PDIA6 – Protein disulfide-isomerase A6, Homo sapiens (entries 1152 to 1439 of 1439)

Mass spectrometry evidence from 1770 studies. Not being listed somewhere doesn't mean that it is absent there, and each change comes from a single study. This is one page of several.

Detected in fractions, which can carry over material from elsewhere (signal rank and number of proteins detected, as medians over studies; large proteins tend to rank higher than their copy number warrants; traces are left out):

* PANC-1 cells, culture medium; no. 420 of 2800 (1 study)
* glioblastoma cells, culture medium; no. 380 of 2300 (2 studies, 210 to 550)
* T128 cells, cell surface; no. 420 of 2800 (1 study)
* ascites, extracellular vesicles; no. 320 of 1600 (2 studies, 300 to 340)
* iPSC-derived cardiac fibroblast matrix, decellularized extracellular matrix; no. 610 of 5700 (1 study)
* hemodialysis filter membrane eluate, eluate; no. 260 of 1000 (1 study)
* bone marrow mesenchymal stromal cells, culture medium; no. 360 of 1900 (1 study)
* aorta, anion exchange late peak; no. 280 of 1200 (1 study)
* iPSC-derived astrocytes, extracellular vesicles; no. 490 of 3600 (1 study)
* H1703 cells, culture medium; no. 270 of 1100 (1 study)
* cerebral organoids, extracellular vesicles; no. 290 of 1300 (1 study)
* circulating angiogenic cells, culture medium; no. 280 of 1100 (1 study)
* mesenchymal stem cells, culture medium; no. 260 of 950 (1 study)
* HPDE cells, culture medium; no. 370 of 2000 (1 study)
* pancreatic cancer cell lines, cell surface; no. 500 of 3600 (1 study)
* BEL-1 cells, cell surface; no. 400 of 2300 (1 study)
* LoVo cells, extracellular vesicles; no. 370 of 2000 (1 study)
* HNSCC cell lines, culture medium; no. 460 of 3000 (1 study)
* amniotic epithelial cells, culture medium; no. 250 of 890 (1 study)
* OVCAR-8 cells, cell surface; no. 310 of 1300 (1 study)
* MOLM-14 cells, extracellular vesicles; no. 450 of 2800 (1 study)
* fetal cortex cerebroids, soluble ECM fraction; no. 450 of 2800 (1 study)
* naive pluripotent stem cells, chromatin; no. 640 of 5600 (1 study)
* liver, RIPA-insoluble fraction; no. 340 of 1600 (1 study)
* skin, cellular extract; no. 330 of 1500 (1 study)
* HEK293F cells, cytosol; no. 470 of 2900 (1 study)
* placental mesenchymal stromal cells, extracellular vesicles; no. 260 of 880 (1 study)
* aorta, whole extract; no. 310 of 1200 (1 study)
* aortic valve, extracellular vesicles; no. 270 of 900 (1 study)
* KM12L4a cells, culture medium; no. 470 of 2700 (1 study)
* U937 cells, culture medium; no. 420 of 2100 (1 study)
* SW480 cells, culture medium; no. 550 of 3700 (2 studies, 340 to 770)
* fibroblasts, culture medium; no. 340 of 1300 (1 study)
* NCI-H2081 cells, culture medium; no. 350 of 1400 (1 study)
* KU812 cells, RNA-binding proteome; no. 340 of 1400 (1 study)
* HUVEC, extracellular matrix deposit; no. 380 of 1700 (1 study)
* cerebral cortex, microvessels; no. 730 of 6100 (1 study)
* neuroblastoma tumoroids, culture medium; no. 330 of 1200 (1 study)
* cancer-associated myofibroblasts, culture medium; no. 300 of 1000 (1 study)
* LN-308 cells, culture medium; no. 310 of 1100 (1 study)
* MDA-MB-468 cells, culture medium; no. 470 of 2400 (1 study)
* A431 cells, culture medium; no. 320 of 1100 (1 study)
* Jurkat cells, SMA-resistant membranes; no. 380 of 1500 (1 study)
* C91/PL cells, virions (Homo sapiens with Human T-lymphotropic virus 1); no. 450 of 2100 (1 study)
* SW480 cells, extracellular vesicles; no. 440 of 2000 (1 study)
* HT-29 cells, extracellular vesicles; no. 480 of 2300 (1 study)
* iPSC-derived astrocytes, culture medium; no. 560 of 3100 (1 study)
* BxPC-3 cells, culture medium; no. 510 of 2600 (1 study)
* H522 cells, culture medium; no. 360 of 1300 (1 study)
* HCT116 cells, mitochondria; no. 530 of 2700 (1 study)
* pancreatic cancer cell lines, nucleus; no. 550 of 2800 (1 study)
* HL-60 cells, nucleus; no. 450 of 1900 (1 study)
* Caco-2 cells, extracellular vesicles; no. 430 of 1700 (1 study)
* HEK293T cells, extracellular vesicles; no. 700 of 4200 (1 study)
* MDA-MB-231 cells, culture medium; no. 570 of 2700 (3 studies, 220 to 640)
* EBV B lymphoblastoid cells, cell surface; no. 580 of 2700 (1 study)
* Jurkat cells, extracellular vesicles; no. 750 of 4600 (1 study)
* primary NK cells, extracellular vesicles; no. 460 of 1700 (1 study)
* iPSC-derived cortical neurons, insoluble fraction; no. 640 of 3200 (1 study)
* angular gyrus, Sarkosyl-soluble fraction; no. 720 of 4000 (1 study)
* mesenchymal stromal cells, extracellular vesicles; no. 540 of 2200 (1 study)
* retina, RIPA buffer extract; no. 780 of 4600 (1 study)
* RKO cells, culture medium; no. 550 of 2200 (1 study)
* MOLM-13 cells, mitochondria; no. 540 of 2100 (1 study)
* WI-26 fibroblasts, culture medium; no. 530 of 2000 (1 study)
* REH cells, cell surface; no. 570 of 2300 (1 study)
* HEK293F cells, nucleus; no. 860 of 5100 (1 study)
* bronchial epithelial cells, mucus; no. 790 of 4000 (1 study)
* MEG-01 cells, secretome; no. 610 of 2300 (1 study)
* white matter, extracellular vesicles; no. 750 of 3500 (1 study)
* ARH-77 cells, cell surface; no. 670 of 2500 (1 study)
* COLO 205 cells, extracellular vesicles; no. 620 of 2100 (1 study)
* U2OS cells, microtubule-enriched residue; no. 760 of 2800 (1 study)
* nasal epithelial cells, mucus; no. 900 of 4000 (1 study)
* H1299 cells, nuclear inclusions; no. 830 of 3300 (1 study)
* cerebral cortex, synaptoneurosomes; no. 1100 of 5400 (1 study)
* spinal cord, synaptoneurosomes; no. 1200 of 5500 (1 study)
* foreskin fibroblasts, nucleus; no. 1100 of 4500 (1 study)
* LS1034 cells, culture medium; no. 1400 of 5700 (1 study)
* fibroblasts, cytosol (Homo sapiens with Murine respirovirus); no. 1600 of 5900 (1 study)
* fibroblasts, cytosol; no. 1600 of 6100 (1 study)
* angular gyrus, sarkosyl-insoluble fraction; no. 2000 of 7500 (1 study)

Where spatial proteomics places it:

* endoplasmic reticulum; Flp-In 293 cells, MRC-5 cells, fibroblasts, HFFF2 cells, U2OS cells, liver, HEK293 cells, SGBS adipocytes, THP-1 cells, iNeurons, CFBE41o- cells, A549 cells

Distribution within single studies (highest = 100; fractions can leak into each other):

* HCC1569 cells 100, HCC1187 cells 48, BT-549 cells 47, HCC70 cells 46, down to LCC2 cells 35
* neural progenitor cells 100, induced pluripotent stem cells 67, cortical neurons 41
* hepatocytes 100, Kupffer cells 62, hepatic stellate cells 40, liver sinusoidal endothelial cells 27
* HT-29 cells 100, induced pluripotent stem cells 73, RKO cells 50
* SUP-B15 cells cell surface 100, BV-173 cells cell surface 70, TOM-1 cells cell surface 59, RS4;11 cells cell surface 55, down to KOPN-8 cells cell surface 16
* HL-60 cells 100, ME-1 cells 97, THP-1 cells 92, MM6 cells 72, down to UT-7 cells 23
* RPMI-7951 cells 100, SH-4 cells 88, SK-MEL-3 cells 72, SK-MEL-1 cells 69, down to G-361 cells 45
* COG-LL-402h cells 100, NALM-6 cells 96, RCH-ACV cells 91, Kasumi-2 cells 82, down to PF-382 cells 33
* TT cells 100, SU.86.86 cells 93, KYSE-270 cells 54, COR-L24 cells 39
* fractions of trophectoderm stem cells: whole 100, nanovesicles 66, extracellular vesicles 48
* SK-N-AS cells 100, CAL-33 cells 58, HEK293T cells 45, Jurkat cells 32
* stromal vascular fraction 100, white adipose tissue 61, adipocytes 44
* U2OS cells 100, RPE1 cells 82, HEK293T cells 51, HCT116 cells 39
* PLC/PRF/5 cells 100, HepG2 cells 84, SNU-387 cells 83, SNU-182 cells 45, down to HuH-6 cells 19
* NCI-H2030 cells 100, A431 cells 90, SK-MEL-147 cells 76, MCF7 cells 68, down to Jurkat cells 38
* SW1990 cells 100, AsPC-1 cells 25, HPAC cells 19, MIA PaCa-2 cells 18, down to Panc 10.05 cells 12
* HepG2 cells 100, LNCaP cells 45, U2OS cells 44, RKO cells 43, down to HEK293 cells 16
* PLC/PRF/5 cells 100, HepG2 cells 84, SNU-387 cells 82, SNU-182 cells 44, down to Huh-6 cells 19
* NCI-H1437 cells culture medium 100, NCI-H23 cells culture medium 95, NCI-H1975 cells culture medium 38
* PANC-1 and stellate cell co-culture 100, PANC-1 cells 96, pancreatic stellate cells 42
* CaOV3 cells 100, OVSAHO cells 76, A2780 cells 73, IGROV1 cells 70, down to ES-2 cells 39
* bone marrow reticulocytes 100
* MCF10A cells 100, BT-549 cells 76, MDA-MB-231 cells 40
* fractions of HEK293T cells: REEP5-positive ER membrane vesicles 100, microsomes 15, whole 6
* fractions of HEK293T cells: SEC61b-positive ER membrane vesicles 100, microsomes 18, whole 7
* fractions of aorta: anion exchange early peak 100, anion exchange late peak 6, whole extract 6
* fractions of aorta: whole extract 100, anion exchange late peak 82, heparin cation exchange peak 10
* fractions of MDA-MB-231 cells: motile vesicles 100, large extracellular vesicles 95, blebbisomes 51, small extracellular vesicles 6

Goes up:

* human 1BR3-hTERT immortalized fibroblasts | 6 Gy irradiation (48 h) vs untreated, in PBRM1 knockout cells | 1.3× (n=2)
* human 22Rv1 prostate cancer cells vs human RWPE-1 benign prostate epithelial cells | 22Rv1 prostate cancer cells vs benign RWPE-1 cells, both in MEM | 1.9× (n=3)
* human A673 Ewing sarcoma cells with doxycycline-inducible EWSR1-FLI1 shRNA | doxycycline-induced EWSR1-FLI1 knockdown vs untreated | 1.7× (n=3)
* primary B cells isolated from human peripheral blood and cultured | EBV infection (4 days) vs uninfected | 1.4× (n=3)
* primary B cells isolated from human peripheral blood and cultured | EBV infection (7 days) vs uninfected | 1.9× (n=3)
* primary B cells isolated from human peripheral blood and cultured | EBV infection (14 days) vs uninfected | 2.4× (n=3)
* primary B cells isolated from human peripheral blood and cultured | EBV infection (28 days) vs uninfected | 2.6× (n=3)
* sorted CD14++CD16- classical blood monocytes of adults | ARDS vs healthy control | 2.7× (n=4)
* brain microvessels isolated from post-mortem human cortex | development group (neonates and infants) vs children and adults | 1.6× (n=10)
* primary chronic lymphocytic leukemia B cells from peripheral blood of patients, cultured ex vivo | 96 h after BCR stimulation vs before stimulation | 2.8× (n=6)
* cultured human cells | STM METTL3 inhibitor vs DMSO | 1.6× (n=4)
* pan-cytokeratin-positive keratinocytes laser-microdissected from FFPE skin biopsies of people | toxic epidermal necrolysis vs healthy skin | 1.7× (n=5)
* esophageal biopsies from humans | Barrett's esophagus vs normal esophagus | 2.2× (n=5)
* human HAP1 cells | USP18 knockout vs wild type, both treated with IFN | 1.5× (n=3)
* human Flp-In T-REx HEK293 cells inducibly expressing V5-FLAG-tagged GCase or empty vector | E326K GCase overexpression vs empty vector | 2.1× (n=2)
* human Flp-In T-REx HEK293 cells inducibly expressing V5-FLAG-tagged GCase or empty vector | L444P GCase overexpression vs empty vector | 1.6× (n=2)
* human HEK293T cells | chronic heat stress 39 °C for 4 days vs 37 °C, wild type | 1.5× (n=3)
* human HEK293T cells | chronic heat stress 39 °C for 4 days vs 37 °C, Hsp90β knockout | 1.5× (n=3)
* human HEK293T cells | MG132 vs DMSO in cysteine-free medium | 1.5× (n=4)
* human Hep3B hepatoma cells with endogenous PNPLA3 (HiBiT-tagged) | PNPLA3-I148M vs wild-type PNPLA3 | 1.3× (n=8)
* human Hep3B hepatoma cells with endogenous PNPLA3 (HiBiT-tagged) | PNPLA3-I148M vs wild-type PNPLA3, both treated with oleic acid for 16 h | 1.3× (n=8)
* human HFFF-TERT fibroblasts, cell-surface glycoprotein enrichment | vaccinia virus infection (18 h) vs mock | 1.7× (n=2)
* human HL-60 acute myeloid leukemia cells | venetoclax-azacitidine resistant subline vs parental | 1.9× (n=4)
* H9 human embryonic stem cells differentiating into induced neurons by NGN2 induction | day 2 vs day 0 of neuronal differentiation | 1.7× (n=2)
* H9 human embryonic stem cells differentiating into induced neurons by NGN2 induction | day 4 vs day 0 of neuronal differentiation | 1.5× (n=2)
* H9 human embryonic stem cells differentiating into induced neurons by NGN2 induction | day 6 vs day 0 of neuronal differentiation | 1.5× (n=2)
* H9 human embryonic stem cells differentiating into induced neurons by NGN2 induction | day 8 vs day 0 of neuronal differentiation | 1.4× (n=2); this study has 2 more such comparisons
* human H9 embryonic stem cell-derived induced neurons at day 20 of differentiation | ATG12 knockout vs wild type | 1.7× (n=4)
* human H9 embryonic stem cell-derived induced neurons at day 20 of differentiation | penta ER-phagy receptor knockout vs wild type | 1.4× (n=4)
* infrarenal abdominal aorta tissue from human adults | aneurysm tissue without thrombus vs control aorta | 1.6× (n=5)
* laser-microdissected inner epidermis (excluding stratum corneum) of human skin biopsies | lesional vs non-lesional skin of psoriasis patients | 1.6× (n=8)
* laser-microdissected inner epidermis (excluding stratum corneum) of human skin biopsies | lesional psoriasis skin vs healthy control skin | 1.8× (n=8)
* human KOLF2.1J iPSCs differentiated into neurons in culture | day 3 of neuronal differentiation vs undifferentiated iPSCs | 1.6× (n=5)
* human NGN3-inducible iPSC-derived neurons (NGN3m line) differentiated in culture | day 3 vs day 0 of doxycycline-induced NGN3 differentiation | 1.6× (n=3)
* human NGN3-inducible iPSC-derived neurons (NGN3m line) differentiated in culture | day 5 vs day 0 of doxycycline-induced NGN3 differentiation | 1.5× (n=3)
* human Ff-I01 iPSCs differentiated into hepatocyte-like cells in 2D culture | day 4 of differentiation vs day 0 iPSCs | 1.7× (n=2)
* human Ff-I01 iPSCs differentiated into hepatocyte-like cells in 2D culture | day 7 of differentiation vs day 0 iPSCs | 2.2× (n=3)
* human Ff-I01 iPSCs differentiated into hepatocyte-like cells in 2D culture | day 9 of differentiation vs day 0 iPSCs | 1.6× (n=3)
* human Ff-I01 iPSCs differentiated into hepatocyte-like cells in 2D culture | day 11 of differentiation vs day 0 iPSCs | 1.8× (n=3); this study has 3 more such comparisons
* human JeKo-1 mantle cell lymphoma cells with CRISPR activation | CTL019 CAR-T cells (3 days) vs no CAR-T cells, non-targeting control | 1.7× (n=3)
* human K562 cells stably transduced with a lentiviral vector | LIN28A overexpression vs empty vector | 1.3× (n=3)
* immortalized human KM155C25 skeletal muscle satellite cells | differentiation day 3 (72 h) vs proliferating myoblasts (day -1) | 1.7× (n=3)
* immortalized human KM155C25 skeletal muscle satellite cells | differentiation day 4 (96 h) vs proliferating myoblasts (day -1) | 2.3× (n=3)
* RNA-crosslinked protein interphase (OOPS) from human KU812 cells | RUNX1 depletion vs control | 1.3× (n=3)
* laser-microdissected cells from FFPE lymph node tissue of a patient with composite lymphoma | classical Hodgkin lymphoma cells vs small lymphocytic lymphoma cells | 2.4× (n=4, technical repeats)
* monocyte-derived myeloid cells from healthy human blood donors vs monocytes from healthy human blood donors | M1 macrophages vs monocytes | 1.8× (n=3)
* human MCF10A cells | TGF-β1 (10 days) vs untreated | 1.3× (n=2)
* human MDA-MB-231 breast cancer cells | palbociclib (7 days) vs DMSO, in serum-containing medium | 1.5× (n=2)
* human MDA-MB-231 breast cancer cells | palbociclib (7 days) vs DMSO, serum-free medium for the last 24 h | 1.5× (n=3)
* serum-free culture medium of human MDA-MB-231 breast cancer cells | palbociclib (7 days) vs DMSO | 1.6× (n=3)
* human MM.1S multiple myeloma cells | E14 (1 µM, 18 h) vs DMSO | 1.7× (n=4)
* neural progenitor cells differentiated from human induced pluripotent stem cells vs human induced pluripotent stem cells | neural progenitor cells vs pluripotent stem cells | 1.5× (n=6)
* human pancreatic ductal adenocarcinoma cells | JWJ-01-306 (5 days) vs DMSO | 1.8× (n=3)
* pancreatic cells differentiated in vitro from human embryonic stem cell line HUES8 | day 59 duct-like organoids vs day 13 pancreatic progenitors | 1.5× (n=3)
* human PaTu-8988T pancreatic cancer cells | 5 uM brequinar (24 h) vs DMSO | 1.4× (n=3)
* human PC3 prostate cancer cells vs human RWPE-1 benign prostate epithelial cells | PC3 prostate cancer cells vs benign RWPE-1 cells, both in MEM | 2.2× (n=3)
* orthotopic tumours from human LNCaP prostate cancer cells grown in the prostate of male nude mice | castration-resistant LNCaP-AI vs hormone-naive LNCaP tumours | 2.9× (n=3)
* proteinase K-resistant amyloid-enriched pellet from human RT4 bladder cancer cells | formic acid vs water resuspension of the pellet | quantified only in Formic acid (n=3)
* human SH-SY5Y neuroblastoma cells | retinoic acid in 10% FBS for 6 days vs undifferentiated | 1.8× (n=3)
* human SH-SY5Y neuroblastoma cells | retinoic acid then retinoic acid plus TPA in 10% FBS for 6 days vs undifferentiated | 1.7× (n=3)
* human SH-SY5Y neuroblastoma cells | retinoic acid then retinoic acid plus TPA in 3% FBS for 6 days vs undifferentiated | 1.8× (n=3)
* patient-derived SU-DIPGXIII diffuse midline glioma cells | FB23-2 (8 µM, 24 h) vs DMSO | 2.2× (n=3)
* postoperative abdominal drain fluid from patients after pancreatic surgery | postoperative leakage vs no leakage, day 3 after surgery | 1.8× (n=14)
* PMA-differentiated human THP-1 macrophages | MVA infection (12 h) vs mock-infected (12 h) | 1.4× (n=2)
* PMA-differentiated human THP-1 macrophages | MVA infection with cytosine arabinoside (12 h) vs mock-infected (12 h) | 1.4× (n=2)
* culture supernatant of human U937 cells | IDN-6556 added to TNF plus Smac mimetic (7 h) | 2.7× (n=4)
* human U937 promonocytic cells | DON vs untreated | 1.3× (n=3)
* human U937 promonocytic cells | DON plus prostratin vs untreated | 1.3× (n=3)
* voided urine of symptomatic post-menopausal women | endometrial cancer vs symptomatic controls without cancer | 2× (n=49)
* human WERI-RB1 retinoblastoma cells | etoposide-resistant WERI-ETOR vs parental WERI-RB1 | 1.7× (n=5)

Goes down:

* aortic valve tissue from human patients | severe calcific aortic stenosis vs non-stenotic controls | 2.1× (n=9)
* human ASC/TERT1 adipose-derived mesenchymal stem cells carrying a control shRNA vector | osteogenic induction for 14 days vs growth medium (day 0), control shRNA cells | 1.5× (n=3)
* human cerebral organoids derived from stem cells | day 43 vs day 0 of differentiation | 1.3× (n=4)
* human cerebral organoids derived from stem cells | day 70 vs day 0 of differentiation | 1.7× (n=4)
* human cerebral organoids derived from stem cells | day 120 vs day 0 of differentiation | 1.9× (n=4)
* human colorectal cancer patient-derived organoid cells | IKKα knockout vs wild type | 1.6× (n=3)
* cortical neurons differentiated from human induced pluripotent stem cells vs neural progenitor cells differentiated from human induced pluripotent stem cells | neurons vs neural progenitor cells | 2.5× (n=6)
* 10-week cortical organoids differentiated from human induced pluripotent stem cells vs human induced pluripotent stem cells (UCLiOO017-A-1 line) | cortical organoids (IDMA medium) vs undifferentiated iPSCs | 2.5× (n=3)
* 10-week cortical organoids differentiated from human induced pluripotent stem cells vs human induced pluripotent stem cells (UCLiOO017-A-1 line) | cortical organoids (BrainPhys medium) vs undifferentiated iPSCs | 1.9× (n=3)
* human neural stem cells differentiated in culture for 14 days vs human neural stem cells in culture | 14 days of differentiation (PBS) vs undifferentiated | 1.7× (n=3)
* human neocortex-derived neuroepithelial stem cell cultures | 90 days of differentiation vs undifferentiated stem cells | 6.8× (n=3)
* human neocortex-derived neuroepithelial stem cell cultures | 120 days of differentiation vs undifferentiated stem cells | 1.6× (n=2)
* microdissected parenchymal regions of pancreas from pancreatic ductal adenocarcinoma patients | neoplastic parenchyma vs histologically healthy acinar parenchyma | 2.2× (n=9)
* human HaCaT keratinocyte cell line | UVA irradiation (24 h) vs unirradiated | 2.1× (n=5)
* hepatic progenitor cells (day 9 of differentiation) derived from human embryonic stem cells | HNF4A DNA-binding domain deletion vs wild type, at day 9 | 2× (n=4)
* immature hepatocytes (day 16 of differentiation) derived from human embryonic stem cells | HNF4A DNA-binding domain deletion vs wild type, at day 16 | 1.8× (n=4)
* human hiPSC-derived Ngn2-induced neurons vs human hiPSCs | Ngn2-induced neurons (18 days) vs hiPSCs | 3.4× (n=2)
* human iPSC-derived NGN2-induced glial-free excitatory neurons (igNeurons) differentiated from iPSCs | day 40 neurons vs undifferentiated iPSCs | 2.6× (n=3)
* human iPSC-derived cells carrying doxycycline-inducible NGN2, cultured feeder-free | day 14 of neuronal induction vs undifferentiated iPSCs | 1.7× (n=3)
* human iPSC-derived cardiomyocytes | day 60 vs day 5 of maturation, wild type | 1.7× (n=3)
* human KOLF2.1J iPSCs differentiated into neurons in culture | day 21 of neuronal differentiation vs undifferentiated iPSCs | 1.5× (n=5)
* human KOLF2.1J iPSCs differentiated into neurons in culture | day 28 of neuronal differentiation vs undifferentiated iPSCs | 1.7× (n=5)
* human JMSU1 bladder cancer cells | erdafitinib-resistant vs parental | 1.7× (n=3)
* human K029A melanoma cells | chronic BRAF-inhibitor resistant vs parental, both DMSO-treated | 1.5× (n=3)
* human K562 chronic myeloid leukemia cells and their imatinib-resistant derivative ImR | imatinib-resistant ImR vs parental K562, both drug-free | 2× (n=4)
* adjacent non-tumour kidney tissue from patients with chromophobe renal cell carcinoma | chromophobe renal cell carcinoma tumour vs adjacent healthy kidney tissue | 2.2× (n=10)
* culture medium of human kidney PDGFRβ+ mesenchymal cells | TGF-β1 (48 h) vs untreated | 1.4× (n=3)
* culture medium of human kidney PDGFRβ+ mesenchymal cells | TGF-β1 (72 h) vs untreated | 1.7× (n=3)
* membrane proteins from human lung adenocarcinoma cell lines | CL1-5 cell line vs CL1-0 cell line | 2.7× (n=3)
* human MCF7 breast cancer cells | long-term estrogen-deprived (LTED) vs parental, both serum-starved and unstimulated | 1.6× (n=3)
* human MCF7 breast cancer cells | long-term estrogen-deprived (LTED) cells in their own estrogen-free medium vs parental cells in normal medium | 1.7× (n=3)
* human MCF7 breast cancer cells | tamoxifen-resistant (TAMR) cells with 4-hydroxytamoxifen vs parental cells in normal medium | 1.6× (n=3)
* human MCF7 breast cancer cells | long-term estrogen deprivation vs parental regular medium | 1.7× (n=3)
* human MDA-MB-231 breast cancer cells vs human MCF-10A breast epithelial cells | MDA-MB-231 triple-negative breast cancer cells vs non-tumorigenic MCF-10A cells | 2.5× (n=9)
* human MDA-MB-435 cells | CPYPP (10 µM, 24 h) vs untreated | 1.8× (n=2)
* formalin-fixed paraffin-embedded pancreas tissue from people | acinar cell carcinoma vs normal | 3.1× (n=9)
* formalin-fixed paraffin-embedded pancreas tissue from people | pancreatoblastoma vs normal | 3.5× (n=9)
* formalin-fixed paraffin-embedded pancreas tissue from people | pancreatic ductal adenocarcinoma vs normal | 3.8× (n=9)
* human RPE1 cells arrested in G1 with palbociclib | enlarged cells vs contact-inhibited cells, both in palbociclib for 6 days | 1.5× (n=3)
* in vitro differentiated human SGBS adipocytes | 10 µM TBBPA vs DMSO (8 days) | 1.5× (n=4)
* sonicate fluid from arthroplasty components removed at revision surgery from people | periprosthetic joint infection vs non-infectious arthroplasty failure | 1.9× (n=24)
* human SW620 colorectal adenocarcinoma cells vs human SW480 colorectal adenocarcinoma cells | SW620 vs SW480 cells | 2× (n=3)
* culture supernatant of human THP-1 cells | TNF plus cycloheximide (24 h) vs before treatment | 1.9× (n=4)
* decalcified lumbar vertebral cancellous bone from human cadavers | osteoblastic vs osteolytic prostate cancer bone metastasis | 1.5× (n=14)

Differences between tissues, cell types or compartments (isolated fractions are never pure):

* Homo sapiens | primary adipocytes vs stromal vascular fraction | 2.1× lower (n=7)
* guanidine-HCl extracts of thoracic aortic aneurysm tissue from patients | anion exchange early peak vs protein extract | 16× higher (n=3)
* guanidine-HCl extracts of thoracic aortic aneurysm tissue from patients | anion exchange late peak vs early peak | 15× lower (n=3)
* guanidine-HCl extracts of thoracic aortic aneurysm tissue from patients | heparin cation exchange peak vs protein extract | 9.3× lower (n=4)
* Homo sapiens ascites | EV-rich SEC fraction vs bulk protein SEC fraction | 13× higher (n=12)
* Homo sapiens | blood outgrowth endothelial cells vs umbilical vein endothelial cells, both untreated | 1.5× higher (n=3)
* extracellular vesicles isolated by density gradient from postmortem brain tissue of individuals with Alzheimer's disease | density fraction 4 (endo-lysosomal-enriched EVs) vs fraction 1 (plasma membrane-enriched EVs) | 1.8× higher (n=8)
* extracellular vesicles isolated by density gradient from postmortem brain tissue of individuals with Alzheimer's disease | density fraction 7 (mitochondria-enriched EVs) vs fraction 4 (endo-lysosomal-enriched EVs) | 2.2× higher (n=8)
* extracellular vesicles isolated by density gradient from postmortem brain tissue of individuals with Alzheimer's disease | density fraction 8 vs fraction 1 | 2.9× higher (n=5)
* archival FFPE triple-negative breast cancer tissue, laser-microdissected cellular neighborhoods | immune-enriched vs tumor-enriched cellular neighborhood | 1.6× lower (n=4)
* Homo sapiens cardiac progenitor cells extracellular vesicles | P1 subpopulation vs unfractionated bulk sEVs | 2.5× lower (n=4)
* small extracellular vesicles from human cardiac progenitor cell cultures, SEC-separated | P1 vs P2 subpopulation | 2.2× lower (n=4)
* FACS-sorted T cell populations from peripheral blood of healthy adult volunteers | MAIT cells vs non-MAIT CD3+ T cells | 1.7× higher (n=3)
* Homo sapiens CD4+ T cells | membrane/organelle fraction vs cytosol, resting cells | 3.5× higher (n=3)
* cortical brain tissue of healthy adult humans | isolated cerebral vessels vs bulk cortical tissue | 2× higher (n=4)
* Homo sapiens cultured cells | nucleus vs cytoplasm in mock-infected cells | 5.6× lower (n=4)
* conditioned medium of human DiFi colorectal cancer cells | exomeres vs extracellular vesicle pellet, 2D culture | 3.4× higher (n=3)
* conditioned medium of human DiFi colorectal cancer cells | supermeres vs extracellular vesicle pellet, 2D culture | 5.3× higher (n=3)
* Homo sapiens | embryonic stem cells vs foreskin fibroblasts | 1.6× lower (n=3)
* Homo sapiens | fibroblasts vs iPSCs | 1.5× higher (n=3)
* Homo sapiens foreskin fibroblasts | nuclear vs cytoplasmic fraction, mock-infected | 9.8× lower (n=3)
* Homo sapiens | tumor cell regions vs cancer-associated fibroblast regions | 1.5× higher (n=3)
* Homo sapiens HBMEC/ciB cells | plasma membrane vs crude membrane in HBMEC/ciB cells | 1.6× lower (n=3)
* Homo sapiens hCMEC/D3 cells | plasma membrane vs crude membrane in hCMEC/D3 cells | 1.8× lower (n=3)
* Homo sapiens | immortalized HCMEC/D3 cells vs primary HBMVEC | 2.4× lower (n=3)
* Homo sapiens | HCT116 vs HCT15 cells, both with BSA vehicle | 2.3× lower (n=6)
* Homo sapiens HEK293F cells | nuclear fraction vs cytoplasmic fraction | 6.8× lower (n=4)
* human HEK293T cells expressing cleavable epitope-tagged REEP5 | microsomes vs cell lysate | 2.4× higher (n=3)
* human HEK293T cells expressing cleavable epitope-tagged SEC61b | microsomes vs cell lysate | 2.4× higher (n=3)
* Homo sapiens | hepatic stellate cells vs hepatocytes | 2× lower (n=3)
* Homo sapiens | HepG2 cells vs PH5CH hepatocytes | 4.2× higher (n=3)
* Homo sapiens | HLE cells vs PH5CH hepatocytes | 1.9× higher (n=3)
* Homo sapiens | HT-29 cells vs iPSCs | 1.3× higher (n=3)
* Homo sapiens | hiPS cells vs HEK293 cells, both carrying inducible KRAB-dCas9 | 2.3× higher (n=3)
* Homo sapiens iPSC-derived cortical neurons | neurites vs somata, wild-type ZNF804A | 1.7× lower (n=5)
* Homo sapiens | KURAMOCHI vs CAOV3 cells | 1.9× lower (n=6)
* Homo sapiens | liver sinusoidal endothelial cells vs hepatocytes | 3.4× lower (n=3)
* Homo sapiens | low-density vs normal-density neutrophils, both from G-CSF-treated donors | 1.9× higher (n=6)
* Homo sapiens | low-density vs normal-density neutrophils, both after surgery | 2.7× higher (n=4)
* extracellular vesicles from human MDA-MB-231 breast cancer cells | MoVes vs small EVs | 18× higher (n=3)
* Homo sapiens | monocytes vs CD8+ T cells | 3.7× higher (n=4)
* human neural stem cells | nucleus vs whole cell input | 2× lower (n=4)
* human neural stem cells | nucleus vs cytosol | 1.8× lower (n=4)
* Homo sapiens | islets vs exocrine tissue, non-pregnant | 2.1× lower (n=6)
* Homo sapiens | stroma vs tumor epithelium | 1.6× lower (n=15)
* Homo sapiens prefrontal cortex | large EVs vs small EVs, both from non-demented controls | 2.6× higher (n=3, technical repeats)
* Homo sapiens | regulatory T cells vs conventional CD4+ T cells | 1.7× higher (n=3)
* Homo sapiens | RKO cells vs iPSCs | 1.4× lower (n=3)
* Homo sapiens | skull vs vertebra | 1.6× lower (n=15)
* human SW480 colorectal cancer cells | small membrane-bound remnants vs cell lysate | 2.2× higher (n=3)
* human SW620 colorectal cancer cells | large extracellular vesicles vs cell lysate | 2.1× lower (n=3)
* Homo sapiens trophectoderm stem cells | extruded nanovesicles vs whole cell lysate | 1.7× lower (n=5)
* Homo sapiens trophectoderm stem cells | extracellular vesicles vs whole cell lysate | 2× lower (n=6)

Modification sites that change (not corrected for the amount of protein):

* S129 phosphorylation (Q15084): human cardiac myocytes (HCM) in culture | 10% serum (10 min) vs untreated | 2× lower (n=4)
* S129 phosphorylation (Q15084): human ML-1 cells | 10% serum (10 min) vs untreated | 2.1× lower (n=4)
* S143 phosphorylation (Q15084): human PANC-1 pancreatic carcinoma cells | vvDD-IL2 vaccinia virus infection vs mock | 1.7× higher (n=4)
* S148 phosphorylation (Q15084): human PANC-1 pancreatic carcinoma cells | vvDD-IL2 vaccinia virus infection vs mock | 3.7× higher (n=4)
* S148 phosphorylation (Q15084): human PC3 prostate cancer cells | 10 µM KBU2046 (4 h) vs vehicle | 1.7× higher (n=3)
* S148 phosphorylation (Q15084): human retinal pigment epithelial cells | USP7 inhibitor (2 h) vs untreated | 2.1× higher (n=3)
* S148 phosphorylation (Q15084): human retinal pigment epithelial cells | USP7 inhibitor (4 h) vs untreated | 2.4× higher (n=2)
* S148 phosphorylation (Q15084): human retinal pigment epithelial cells | okadaic acid vs untreated | 1.8× higher (n=3)
* S428 phosphorylation (Q15084): differentiated human SGBS adipocytes at day 12 | 2 µM rosiglitazone vs solvent control | 10× higher (n=4)
* S428 phosphorylation (Q15084): human SW837 colorectal cancer cells | MRTX1257 (72 h) vs DMSO | 1.8× lower (n=4)